== gamma-Glutamylasparagine ==

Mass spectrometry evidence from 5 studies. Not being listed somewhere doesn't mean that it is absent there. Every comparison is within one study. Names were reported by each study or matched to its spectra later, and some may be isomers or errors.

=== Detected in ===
latex (Hevea brasiliensis) — 1 study
IMR-90 cells (Homo sapiens) — 1 study
blood plasma (Mus musculus) — 1 study
liver (Mus musculus) — 1 study
cultured cells (Porphyromonas gingivalis) — 1 study